**Ovis aries JEQ12_015169, Uncharacterized protein**

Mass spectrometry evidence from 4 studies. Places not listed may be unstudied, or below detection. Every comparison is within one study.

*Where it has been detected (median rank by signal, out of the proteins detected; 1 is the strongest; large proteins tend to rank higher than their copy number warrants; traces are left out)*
liver; rank 470 of 4800 (1 study)
lymphatic muscle cells; rank 230 of 770 (1 study)
sperm; rank 260 of 580 (1 study)

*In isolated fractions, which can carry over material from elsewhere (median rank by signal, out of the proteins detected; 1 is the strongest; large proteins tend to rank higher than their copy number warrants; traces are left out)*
amniotic epithelial cells, culture medium; rank 470 of 2400 (1 study)